psbA – Photosystem II protein D1, Phaeodactylum tricornutum

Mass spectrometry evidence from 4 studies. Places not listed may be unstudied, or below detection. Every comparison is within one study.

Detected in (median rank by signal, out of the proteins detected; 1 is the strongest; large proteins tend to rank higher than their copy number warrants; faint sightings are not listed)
- cultured cells — rank 260 of 3100 (4 studies, 14 to 660)
- cultured cells (Phaeodactylum tricornutum with Marinobacter sp.) — rank 530 of 4300 (1 study)
- cultured cells (Phaeodactylum tricornutum with Rhodophyticola sp.) — rank 580 of 4600 (1 study)